# Mus musculus Neuroserpin (Serpini1)

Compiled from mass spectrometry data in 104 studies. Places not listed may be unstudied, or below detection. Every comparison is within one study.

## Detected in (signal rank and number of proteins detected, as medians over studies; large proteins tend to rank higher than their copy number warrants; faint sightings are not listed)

  cerebrospinal fluid — no. 130 of 900 (8 studies, middle half 100 to 160)
  brain interstitial fluid — no. 220 of 510 (1 study)
  mini-oocytes — no. 1500 of 6000 (1 study)
  full-grown oocytes — no. 1200 of 3200 (2 studies, 1100 to 1400)
  oocytes — no. 1400 of 3600 (2 studies)
  embryonic cerebral cortex — no. 2100 of 6200 (2 studies, 1900 to 2300)
  midbrain — no. 1900 of 5100 (1 study)
  astrocytes — no. 2200 of 6200 (1 study)
  blood plasma — no. 1400 of 2400 (1 study)
  cerebral cortex — no. 2400 of 6800 (5 studies, 1400 to 3100)
  cortex — no. 2200 of 5400 (2 studies, 1600 to 2900)
  pancreatic islets — no. 2700 of 7200 (4 studies, 2400 to 3100)
  MIN6 cells — no. 3100 of 8300 (1 study)
  nucleus accumbens — no. 2500 of 5400 (1 study)
  forebrain excitatory neurons — no. 2600 of 4700 (1 study)
  cortical cultures — no. 2600 of 4200 (1 study)
  microglia — no. 3200 of 6300 (5 studies, 1900 to 4700)
  cortical cultures (Mus musculus with Human alphaherpesvirus 1) — no. 2700 of 4100 (1 study)
  dorsal root ganglion — no. 4000 of 8800 (2 studies, 3900 to 4000)
  brain — no. 3500 of 6800 (18 studies, middle half 2900 to 3900)
  striatum — no. 3600 of 7000 (2 studies, 2100 to 5200)
  hippocampus — no. 3400 of 6000 (13 studies, middle half 2800 to 3900)
  hypothalamus — no. 3800 of 7100 (3 studies, 3400 to 4500)
  thalamus — no. 4200 of 8800 (1 study)
  prefrontal cortex — no. 3600 of 6300 (2 studies, 3200 to 4000)
  neocortex — no. 3400 of 5100 (1 study)
  embryo head — no. 4100 of 7400 (1 study)
  cortical neurons — no. 4100 of 6900 (3 studies, 3500 to 4800)
  cerebellum — no. 4200 of 6500 (2 studies, 4100 to 4200)
  testis — no. 4600 of 7200 (1 study)
  lung fibroblasts — no. 4500 of 7100 (1 study)
  hippocampal neurons — no. 4600 of 7300 (2 studies, 4200 to 5000)
  primary neurons — no. 5300 of 9200 (1 study)
  spinal cord — no. 4700 of 6900 (1 study)
  kidney glomerulus — no. 5400 of 8800 (1 study)
  neuroblastoma tumor — no. 5300 of 8200 (2 studies, 3800 to 6900)
  glomeruli — no. 6400 of 9700 (1 study)

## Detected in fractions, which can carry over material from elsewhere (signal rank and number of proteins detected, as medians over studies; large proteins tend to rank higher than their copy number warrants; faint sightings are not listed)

  primary neurons, culture medium — no. 76 of 450 (2 studies, 70 to 82)
  cortical cultures, culture medium — no. 350 of 2500 (1 study)
  pancreatic cancer cells, culture medium — no. 610 of 2800 (1 study)
  reprogrammed hepatocytes, culture medium — no. 470 of 1700 (1 study)
  cerebral cortex, cytosol — no. 2400 of 8200 (1 study)

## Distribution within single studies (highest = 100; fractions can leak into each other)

  cerebral cortex 100, hippocampus 65, cerebellum 49
  brain 100, liver 19, kidney 19

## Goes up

  trametinib plus nintedanib (7 days) vs untreated — secreted proteins in concentrated culture supernatant of mouse 9091 pancreatic cancer cells — quantified only in 9091 day 7 (n=3)
  methyl beta-cyclodextrin (24 h) vs vehicle — membrane fraction of bone marrow cells from INR leukemic mice cultured ex vivo — 1.6-fold (n=3)
  Compound 27 Elovl1 inhibitor (5 days) vs vehicle — cytoplasmic fraction of bone marrow cells from INR leukemic mice co-cultured with bone marrow endothelial cells — 1.6-fold (n=3)
  Compound 27 Elovl1 inhibitor (7 days) vs vehicle — membrane fraction of bone marrow cells from INR leukemic mice co-cultured with bone marrow endothelial cells — 1.5-fold (n=3)
  type 2 diabetes (DMSO vehicle) vs healthy control — hippocampus of adult mice — 1.9-fold (n=4)
  450 mOsm/l medium vs 350 mOsm/l control, both at 37 °C — quiescent primary lung fibroblasts from mice, grown to confluence in culture — 1.5-fold (n=2)
  IgE and IL-4 vs untreated — cultured primary mouse mast cells — 1.5-fold (n=4)
  cerulein-induced acute pancreatitis vs sham — pancreas of mice — 2.1-fold (n=6)
  14-week-old vs 4-week-old females — sciatic nerve of C57BL/6J mice — 1.7-fold (n=3)
  zygotene vs leptotene spermatocytes — sorted male germ cells from mouse testis — 3-fold (n=3)

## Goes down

  blastocyst vs full-grown oocyte — blastocysts from C57BL/6J female x PWK/PhJ male mice, cultured in vitro from 8-cell embryos vs full-grown oocytes of C57BL/6J female mice — quantified only in Full-grown oocyte (n=2)
  SGC-0946 vs DMSO — mouse CD8 T cells activated and expanded in culture for 8 days — 1.5-fold (n=4)
  18 months vs 3 months of age, A30P transgenic — cerebrospinal fluid of mice — 1.6-fold (n=6)
  cyclopiazonic acid (36 h) vs untreated — cranial motor neurons induced from mouse embryonic stem cells — 1.9-fold (n=2)
  IgE and IL-33 vs untreated — cultured primary mouse mast cells — 1.7-fold (n=4)
  APP NL-G-F knock-in vs wild type, 6 months old — CD11b-positive microglia isolated from cerebrum of mice — 2-fold (n=3)
  APP NL-G-F knock-in vs wild type, 12 months old — CD11b-positive microglia isolated from cerebrum of mice — 2.5-fold (n=3)
  4F mini-oocytes (day 21) vs in vivo fully grown oocytes — oocyte-like cells (mini-oocytes) induced in culture from mouse embryonic stem cells vs fully grown oocytes collected from ovaries of mice — 1.7-fold (n=3)
  spared nerve injury vs sham surgery, 14 days after — sciatic nerve of 4-week-old male mice — 1.9-fold (n=6)

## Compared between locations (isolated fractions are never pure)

  dorsal spinal cord vs dorsal root ganglia — Mus musculus — 2-fold lower (n=6)
  kidney vs brain — Mus musculus — 5.5-fold lower (n=2)
  liver vs brain — Mus musculus — 5.3-fold lower (n=2)